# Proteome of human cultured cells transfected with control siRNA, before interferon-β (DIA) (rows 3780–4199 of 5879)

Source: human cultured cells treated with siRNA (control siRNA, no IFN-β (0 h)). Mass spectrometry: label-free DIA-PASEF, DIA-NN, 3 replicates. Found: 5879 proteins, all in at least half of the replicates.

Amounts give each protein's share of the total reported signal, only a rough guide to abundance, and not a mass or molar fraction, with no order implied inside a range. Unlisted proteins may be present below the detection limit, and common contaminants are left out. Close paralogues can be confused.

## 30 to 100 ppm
Phospholipid-transporting ATPase ABCA3 (ABCA3); Actin-binding LIM protein 1 (ABLIM1); Activin receptor type-1 (ACVR1); Adhesion G protein-coupled receptor L2 (ADGRL2); Adipose-secreted signaling protein (ADISSP); ADP-ribosylhydrolase ARH3 (ADPRS); Ferroptosis suppressor protein 1 (AIFM2); A-kinase anchor protein 17A (AKAP17A); A-kinase anchor protein 8-like (AKAP8L); Cytosolic 10-formyltetrahydrofolate dehydrogenase (ALDH1L1); Anaphase-promoting complex subunit 4 (ANAPC4); Anthrax toxin receptor 1 (ANTXR1); AP-3 complex subunit mu-1 (AP3M1); Arfaptin-2 (ARFIP2); Rho GTPase-activating protein 18 (ARHGAP18).
Rho guanine nucleotide exchange factor 10 (ARHGEF10); Rho guanine nucleotide exchange factor 2 (ARHGEF2); Armadillo repeat-containing protein 6 (ARMC6); Actin-related protein 2/3 complex subunit 1A (ARPC1A); Ubiquitin-like-conjugating enzyme ATG3 (ATG3); Phospholipid-transporting ATPase IG (ATP11C); ATP synthase mitochondrial F1 complex assembly factor 2 (ATPAF2); Beta-1,4-galactosyltransferase 5 (B4GALT5); Beta-1,4-galactosyltransferase 7 (B4GALT7); BAR/IMD domain-containing adapter protein 2 (BAIAP2); Bcl-2 homologous antagonist/killer (BAK1); HMG box transcription factor BBX (BBX); Basal cell adhesion molecule (BCAM); B-cell lymphoma 3 protein (BCL3); B-cell CLL/lymphoma 9-like protein (BCL9L).
D-beta-hydroxybutyrate dehydrogenase, mitochondrial (BDH1); BH3-interacting domain death agonist (BID); Bone morphogenetic protein receptor type-1A (BMPR1A); Bone morphogenetic protein receptor type-1B (BMPR1B); Integrator complex assembly factor BRAT1 (BRAT1); Bromodomain-containing protein 3 (BRD3); TATA-binding protein-associated factor 172 (BTAF1); Protein C10 (C12orf57); Uncharacterized protein C1orf122 (C1orf122); Voltage-dependent calcium channel subunit alpha-2/delta-1 (CACNA2D1); Caspase-7 (CASP7); Caspase-8 (CASP8); E3 ubiquitin-protein ligase Hakai (CBLL1); E3 SUMO-protein ligase CBX4 (CBX4); Coiled-coil domain-containing protein 50 (CCDC50).
Cyclin-H (CCNH); Copper chaperone for superoxide dismutase (CCS); CD81 antigen (CD81); Cyclin-dependent kinase 12 (CDK12); Cyclin-dependent kinase 13 (CDK13); Cyclin-dependent kinase 19 (CDK19); Cyclin-dependent kinase 2 (CDK2); Cerebellar degeneration-related protein 2-like (CDR2L); Cell adhesion molecule CEACAM6 (CEACAM6); Centromere protein F (CENPF); Ceramide synthase 6 (CERS6); Putative inactive carboxylesterase 4 (CES1P1); CGG triplet repeat-binding protein 1 (CGGBP1); Chromosome alignment-maintaining phosphoprotein 1 (CHAMP1); Small ribosomal subunit protein mS37 (CHCHD1).
Choline dehydrogenase, mitochondrial (CHDH); Chondroitin sulfate glucuronyltransferase (CHPF2); Probable cytosolic iron-sulfur protein assembly protein CIAO1 (CIAO1); Calcium and integrin-binding protein 1 (CIB1); Protein capicua homolog (CIC); CDGSH iron-sulfur domain-containing protein 3, mitochondrial (CISD3); CLIP-associating protein 2 (CLASP2); Dual specificity protein kinase CLK3 (CLK3); Citramalyl-CoA lyase, mitochondrial (CLYBL); Protein CMSS1 (CMSS1); Metal transporter CNNM1 (CNNM1); Protein canopy homolog 4 (CNPY4); Protein cordon-bleu (COBL); Conserved oligomeric Golgi complex subunit 1 (COG1); Conserved oligomeric Golgi complex subunit 2 (COG2).
Conserved oligomeric Golgi complex subunit 4 (COG4); Conserved oligomeric Golgi complex subunit 6 (COG6); Collagen alpha-2(V) chain (COL5A2); COP9 signalosome complex subunit 5 (COPS5); Cytochrome c oxidase assembly protein COX19 (COX19); Copine-7 (CPNE7); Cleavage and polyadenylation specificity factor subunit 4 (CPSF4); Cullin-4A (CUL4A); CXXC motif containing zinc binding protein (CZIB); D-2-hydroxyglutarate dehydrogenase, mitochondrial (D2HGDH); Probable ATP-dependent RNA helicase DDX49 (DDX49); ATP-dependent RNA helicase DDX55 (DDX55); Sphingolipid delta(4)-desaturase DES1 (DEGS1); Deoxyribose-phosphate aldolase (DERA); Probable ATP-dependent RNA helicase DHX35 (DHX35).
Putative ATP-dependent RNA helicase DHX57 (DHX57); Endoribonuclease Dicer (DICER1); Divergent protein kinase domain 2A (DIPK2A); Disks large-associated protein 4 (DLGAP4); ATP synthase subunit s, mitochondrial (DMAC2L); DNA methyltransferase 1-associated protein 1 (DMAP1); Dynamin-binding protein (DNMBP); 5-hydroxymethyl-dUMP N-hydrolase (DNPH1); Dipeptidyl peptidase 9 (DPP9); Polycomb protein EED (EED); EH domain-binding protein 1-like protein 1 (EHBP1L1); Eukaryotic translation initiation factor 4 gamma 3 (EIF4G3); EARP and GARP complex-interacting protein 1 (EIPR1); Enolase-phosphatase E1 (ENOPH1); Transcription and mRNA export factor ENY2 (ENY2).
Epidermal growth factor receptor kinase substrate 8-like protein 3 (EPS8L3); General transcription and DNA repair factor IIH helicase subunit XPD (ERCC2); ETS domain-containing transcription factor ERF (ERF); 3'-5' exoribonuclease 1 (ERI1); Exocyst complex component 2 (EXOC2); Exocyst complex component 6 (EXOC6); Protein FAM177A1 (FAM177A1); Protein FAM3A (FAM3A); Protein FAM98C (FAM98C); Phenylalanine--tRNA ligase, mitochondrial (FARS2); FAST kinase domain-containing protein 3, mitochondrial (FASTKD3); Ferredoxin-2, mitochondrial (FDX2); Four and a half LIM domains protein 2 (FHL2); FH1/FH2 domain-containing protein 1 (FHOD1); FK506-binding protein 15 (FKBP15).
Protein FRG1 (FRG1); Frizzled-2 (FZD2); GA-binding protein alpha chain (GABPA); Galactocerebrosidase (GALC); FAD-linked sulfhydryl oxidase ALR (GFER); GDP-L-fucose synthase (GFUS); GRB10-interacting GYF protein 1 (GIGYF1); DNA replication complex GINS protein PSF1 (GINS1); Golgi phosphoprotein 3-like (GOLPH3L); G patch domain-containing protein 1 (GPATCH1); G patch domain-containing protein 4 (GPATCH4); Golgi pH regulator A (GPR89A/GPR89B); Glutathione peroxidase 2 (GPX2); Growth factor receptor-bound protein 10 (GRB10); Gasdermin-D (GSDMD).
Gasdermin-E (GSDME); Glutathione S-transferase Mu 3 (GSTM3); General transcription factor IIH subunit 1 (GTF2H1); Guanylate kinase (GUK1); Glycogenin-1 (GYG1); HAUS augmin-like complex subunit 6 (HAUS6); Heme-binding protein 2 (HEBP2); E3 ubiquitin-protein ligase HECTD1 (HECTD1); Porphobilinogen deaminase (HMBS); High mobility group protein 20A (HMG20A); Protein Hook homolog 3 (HOOK3); BLOC-2 complex member HPS6 (HPS6); Insulin-like growth factor-binding protein complex acid labile subunit (IGFALS); 2-hydroxyacyl-CoA lyase 2 (ILVBL); Integrator complex subunit 7 (INTS7).
Integrator complex subunit 8 (INTS8); Importin-8 (IPO8); Ras GTPase-activating-like protein IQGAP3 (IQGAP3); IQ motif and SEC7 domain-containing protein 1 (IQSEC1); Interleukin-1 receptor-associated kinase 1 (IRAK1); Insulin receptor substrate 2 (IRS2); Iron-sulfur cluster assembly 2 homolog, mitochondrial (ISCA2); Isochorismatase domain-containing protein 1 (ISOC1); T-cell immunomodulatory protein (ITFG1); Integral membrane protein 2C (ITM2C); Transcription factor JunD (JUND); Intermediate conductance calcium-activated potassium channel protein 4 (KCNN4); Importin subunit alpha-4 (KPNA3); Protein KTI12 homolog (KTI12); Kynurenine--oxoglutarate transaminase 3 (KYAT3).
Galectin-8 (LGALS8); Legumain (LGMN); LIM and calponin homology domains-containing protein 1 (LIMCH1); Acyl-CoA:lysophosphatidylglycerol acyltransferase 1 (LPGAT1); Lipolysis-stimulated lipoprotein receptor (LSR); Mannosyl-oligosaccharide 1,2-alpha-mannosidase IB (MAN1A2); Dual specificity mitogen-activated protein kinase kinase 3 (MAP2K3); Mitogen-activated protein kinase kinase kinase kinase 4 (MAP4K4); Germinal-center associated nuclear protein (MCM3AP); Mediator of RNA polymerase II transcription subunit 14 (MED14); Mediator of RNA polymerase II transcription subunit 17 (MED17); 12S rRNA N(4)-cytidine methyltransferase METTL15 (METTL15); Major facilitator superfamily domain-containing protein 3 (MFSD3); Monoglyceride lipase (MGLL); E3 ubiquitin-protein ligase MGRN1 (MGRN1).
Calcium uptake protein 2, mitochondrial (MICU2); Mitotic deacetylase-associated SANT domain protein (MIDEAS); Misshapen-like kinase 1 (MINK1); GATOR2 complex protein MIOS (MIOS); Mixed lineage kinase domain-like protein (MLKL); CDK-activating kinase assembly factor MAT1 (MNAT1); DNA-3-methyladenine glycosylase (MPG); Large ribosomal subunit protein bL34m (MRPL34); Large ribosomal subunit protein mL42 (MRPL42); Mitochondrial amidoxime reducing component 2 (MTARC2); Mitochondrial fission regulator 1 (MTFR1); Mucin-13 (MUC13); Diphosphomevalonate decarboxylase (MVD); Myosin light chain kinase, smooth muscle (MYLK); Myelin regulatory factor (MYRF).
Alpha-N-acetylglucosaminidase (NAGLU); Condensin complex subunit 1 (NCAPD2); Condensin-2 complex subunit H2 (NCAPH2); Nuclear cap-binding protein subunit 3 (NCBP3); Nuclear receptor corepressor 1 (NCOR1); NEDD4 family-interacting protein 2 (NDFIP2); E3 ubiquitin-protein ligase NEDD4-like (NEDD4L); Negative elongation factor E (NELFE); Neurofibromin (NF1); Peptide-N(4)-(N-acetyl-beta-glucosaminyl)asparagine amidase (NGLY1); NF-kappa-B-activating protein (NKAP); Nucleoside diphosphate kinase 6 (NME6); NmrA-like family domain-containing protein 1 (NMRAL1); Nucleolar protein 3 (NOL3); Polynucleotide 5'-hydroxyl-kinase NOL9 (NOL9).
Neurogenic locus notch homolog protein 2 (NOTCH2); Nucleoplasmin-3 (NPM3); Non-structural maintenance of chromosomes element 3 homolog (NSMCE3); Nuclear speckle splicing regulatory protein 1 (NSRP1); Cytosolic Fe-S cluster assembly factor NUBP2 (NUBP2); ADP-ribose pyrophosphatase, mitochondrial (NUDT9); Nucleolar and spindle-associated protein 1 (NUSAP1); Origin recognition complex subunit 3 (ORC3); Oxysterol-binding protein-related protein 10 (OSBPL10); Oxysterol-binding protein-related protein 9 (OSBPL9); Esterase OVCA2 (OVCA2); 3-oxoacyl-[acyl-carrier-protein] synthase, mitochondrial (OXSM); Transmembrane prolyl 4-hydroxylase (P4HTM); Protein-arginine deiminase type-2 (PADI2); Platelet-activating factor acetylhydrolase 2, cytoplasmic (PAFAH2).
PALM2-AKAP2 fusion protein (PALM2AKAP2); Protein PALS1 (PALS1); Partitioning defective 3 homolog (PARD3); Alpha-parvin (PARVA); Lymphokine-activated killer T-cell-originated protein kinase (PBK); Protocadherin-9 (PCDH9); Protocadherin alpha-4 (PCDHA4); PDZK1-interacting protein 1 (PDZK1IP1); Peroxisomal ATPase PEX1 (PEX1); Peroxisomal biogenesis factor 3 (PEX3); Glucose 1,6-bisphosphate synthase (PGM2L1); Glycerol-3-phosphate phosphatase (PGP); CDP-diacylglycerol--glycerol-3-phosphate 3-phosphatidyltransferase, mitochondrial (PGS1); Phosphorylase b kinase regulatory subunit alpha, skeletal muscle isoform (PHKA1); Pleckstrin homology-like domain family A member 2 (PHLDA2).
Pleckstrin homology-like domain family B member 2 (PHLDB2); GPI ethanolamine phosphate transferase 3, catalytic subunit (PIGO); Phosphoinositide 3-kinase regulatory subunit 4 (PIK3R4); PIN2/TERF1-interacting telomerase inhibitor 1 (PINX1); Phosphatidylinositol 5-phosphate 4-kinase type-2 alpha (PIP4K2A); Pleckstrin homology domain-containing family A member 5 (PLEKHA5); Pleiotropic regulator 1 (PLRG1); Plexin-A1 (PLXNA1); Patatin-like phospholipase domain-containing protein 2 (PNPLA2); Protein O-glucosyltransferase 2 (POGLUT2); DNA polymerase delta subunit 3 (POLD3); DNA-directed RNA polymerase III subunit RPC6 (POLR3F); Phosphopantothenate--cysteine ligase (PPCS); Liprin-beta-1 (PPFIBP1); Protein phosphatase 1A (PPM1A).
Phostensin (PPP1R18); Serine/threonine-protein phosphatase 2B catalytic subunit gamma isoform (PPP3CC); Serine/threonine-protein phosphatase 4 regulatory subunit 1 (PPP4R1); Serine/threonine-protein phosphatase 5 (PPP5C); Serine/threonine-protein phosphatase 6 catalytic subunit (PPP6C); Protein phosphatase PTC7 homolog (PPTC7); Serine/threonine-protein kinase D2 (PRKD2); Pre-mRNA-splicing factor 38A (PRPF38A); Phosphatidylserine synthase 2 (PTDSS2); N-acetyltaurine hydrolase (PTER); Serine/threonine-protein phosphatase 2A activator (PTPA); Tyrosine-protein phosphatase non-receptor type 12 (PTPN12); Receptor-type tyrosine-protein phosphatase kappa (PTPRK); Peptidyl-tRNA hydrolase (PTRH1); Peroxisomal membrane protein 2 (PXMP2).
Nicotinate-nucleotide pyrophosphorylase [carboxylating] (QPRT); Rab3 GTPase-activating protein catalytic subunit (RAB3GAP1); Rab5 GDP/GTP exchange factor (RABGEF1); Ral GTPase-activating protein subunit beta (RALGAPB); Ran-binding protein 10 (RANBP10); Ran-binding protein 9 (RANBP9); Rap1 GTPase-GDP dissociation stimulator 1 (RAP1GDS1); RanBP-type and C3HC4-type zinc finger-containing protein 1 (RBCK1); Putative ribosome-binding factor A, mitochondrial (RBFA); Pre-mRNA-splicing factor RBM22 (RBM22); RNA-binding protein 42 (RBM42); RNA-binding protein 7 (RBM7); RNA-binding motif protein, X-linked 2 (RBMX2); Receptor expression-enhancing protein 4 (REEP4); Inactive rhomboid protein 2 (RHBDF2).
Ribosomal oxygenase 2 (RIOX2); Receptor-interacting serine/threonine-protein kinase 2 (RIPK2); Ribonuclease H2 subunit A (RNASEH2A); E3 ubiquitin ligase RNF121 (RNF121); mRNA-capping enzyme (RNGTT); RNA-binding protein RO60 (RO60); Roundabout homolog 1 (ROBO1); Replication protein A 14 kDa subunit (RPA3); RNA polymerase II-associated protein 3 (RPAP3); Regulation of nuclear pre-mRNA domain-containing protein 1A (RPRD1A); Regulation of nuclear pre-mRNA domain-containing protein 2 (RPRD2); Ribosomal protein S6 kinase alpha-4 (RPS6KA4); Ras-related protein R-Ras2 (RRAS2); Ribonucleoside-diphosphate reductase subunit M2 (RRM2); Remodeling and spacing factor 1 (RSF1).
Arginine/serine-rich coiled-coil protein 2 (RSRC2); Store-operated calcium entry-associated regulatory factor (SARAF); Protein SCAF11 (SCAF11); Sec1 family domain-containing protein 2 (SCFD2); Stromal cell-derived factor 2 (SDF2); Succinate dehydrogenase cytochrome b560 subunit, mitochondrial (SDHC); Semaphorin-3C (SEMA3C); Septin-10 (SEPTIN10); Septin-8 (SEPTIN8); Actin-histidine N-methyltransferase (SETD3); Histone-lysine N-methyltransferase SETD7 (SETD7); SH3 and PX domain-containing protein 2B (SH3PXD2B); Sharpin (SHARPIN); Sialate O-acetylesterase (SIAE); Signal-induced proliferation-associated protein 1 (SIPA1).
Superkiller complex protein 3 (SKIC3); Solute carrier family 12 member 9 (SLC12A9); Solute carrier family 15 member 4 (SLC15A4); Neutral amino acid transporter A (SLC1A4); Mitochondrial glutathione transporter SLC25A40 (SLC25A40); Solute carrier family 25 member 44 (SLC25A44); Mitochondrial nicotinamide adenine dinucleotide transporter SLC25A51 (SLC25A51); Sodium-independent sulfate anion transporter (SLC26A11); Solute carrier family 38 member 10 (SLC38A10); Sodium-coupled neutral amino acid transporter 7 (SLC38A7); Zinc transporter ZIP11 (SLC39A11); Sorting nexin-11 (SNX11); Sorting nexin-8 (SNX8); Nuclear autoantigen Sp-100 (SP100); Spermatogenesis-associated serine-rich protein 2 (SPATS2).
SPATS2-like protein (SPATS2L); Msx2-interacting protein (SPEN); S1 RNA-binding domain-containing protein 1 (SRBD1); SLIT-ROBO Rho GTPase-activating protein 1 (SRGAP1); SLIT-ROBO Rho GTPase-activating protein 2 (SRGAP2); Signal recognition particle 19 kDa protein (SRP19); Serine/arginine-rich splicing factor 4 (SRSF4); Suppressor of tumorigenicity 7 protein (ST7); Cohesin subunit SA-1 (STAG1); Cohesin subunit SA-2 (STAG2); Signal transducing adapter molecule 1 (STAM); Signal transducer and activator of transcription 5B (STAT5B); Serine/threonine-protein kinase 38 (STK38); Syntaxin-binding protein 4 (STXBP4); Sulfotransferase 2B1 (SULT2B1).
Surfeit locus protein 6 (SURF6); Supervillin (SVIL); Switch-associated protein 70 (SWAP70); Synaptogyrin-3 (SYNGR3); Synaptotagmin-13 (SYT13); TGF-beta-activated kinase 1 and MAP3K7-binding protein 3 (TAB3); Transforming acidic coiled-coil-containing protein 2 (TACC2); Transcription initiation factor TFIID subunit 4 (TAF4); TAF6-like RNA polymerase II p300/CBP-associated factor-associated factor 65 kDa subunit 6L (TAF6L); Protein TANC2 (TANC2); Transport and Golgi organization protein 6 homolog (TANGO6); TRAF family member-associated NF-kappa-B activator (TANK); Serine/threonine-protein kinase TAO1 (TAOK1); TBC1 domain family member 15 (TBC1D15); TBC1 domain family member 17 (TBC1D17).
Tuftelin-interacting protein 11 (TFIP11); Transforming growth factor beta-1-induced transcript 1 protein (TGFB1I1); THAP domain-containing protein 11 (THAP11); Acyl-coenzyme A thioesterase THEM4 (THEM4); Thimet oligopeptidase (THOP1); tRNA (guanine(6)-N(2))-methyltransferase THUMP3 (THUMPD3); Metalloproteinase inhibitor 1 (TIMP1); TLC domain-containing protein 4 (TLCD4); Serine/threonine-protein kinase tousled-like 2 (TLK2); Bax inhibitor 1 (TMBIM6); Transmembrane protein 104 (TMEM104); Transmembrane protein 143 (TMEM143); Transmembrane protein 181 (TMEM181); Membralin (TMEM259); TATA element modulatory factor (TMF1).
Tumor necrosis factor alpha-induced protein 3 (TNFAIP3); Tumor necrosis factor receptor superfamily member 1A (TNFRSF1A); Mitochondrial import receptor subunit TOM34 (TOMM34); DNA topoisomerase 3-beta-1 (TOP3B); TOX high mobility group box family member 4 (TOX4); Tumor necrosis factor receptor type 1-associated DEATH domain protein (TRADD); Trafficking protein particle complex subunit 9 (TRAPPC9); tRNA-splicing endonuclease subunit Sen2 (TSEN2); Tetratricopeptide repeat protein 9C (TTC9C); Terminal uridylyltransferase 7 (TUT7); Gamma-taxilin (TXLNG); Thioredoxin domain-containing protein 15 (TXNDC15); Ubiquitin-associated protein 2 (UBAP2); Ubiquitin-associated and SH3 domain-containing protein B (UBASH3B); Ubiquitin conjugation factor E4 A (UBE4A).
Putative E3 ubiquitin-protein ligase UBR7 (UBR7); Ubiquitin-fold modifier 1 (UFM1); E3 ubiquitin-protein ligase UHRF2 (UHRF2); Protein unc-93 homolog B1 (UNC93B1); Regulator of nonsense transcripts 2 (UPF2); Upstream stimulatory factor 2 (USF2); Ubiquitin carboxyl-terminal hydrolase 3 (USP3); Ubiquitin carboxyl-terminal hydrolase 36 (USP36); Ubiquitin carboxyl-terminal hydrolase 46 (USP46); Probable U3 small nucleolar RNA-associated protein 11 (UTP11); U3 small nucleolar RNA-associated protein 6 homolog (UTP6); Protein virilizer homolog (VIRMA); Vacuolar ATPase assembly protein VMA12 (VMA12); VPS35 endosomal protein-sorting factor-like (VPS35L); Vacuolar protein sorting-associated protein 4B (VPS4B).
WAS protein family homolog 6 (WASH6P); WASH complex subunit 2A (WASHC2A); WASH complex subunit 3 (WASHC3); WD repeat and FYVE domain-containing protein 1 (WDFY1); WD repeat-containing protein 26 (WDR26); WD repeat-containing protein 44 (WDR44); WD repeat-containing protein 82 (WDR82); 5'-3' exoribonuclease 1 (XRN1); Endoribonuclease YbeY (YBEY); Threonylcarbamoyl-AMP synthase (YRDC); Zinc finger CCCH domain-containing protein 4 (ZC3H4); Zinc finger CCCH domain-containing protein 8 (ZC3H8); AN1-type zinc finger protein 6 (ZFAND6); Zinc finger protein 346 (ZNF346); Zinc finger protein 787 (ZNF787).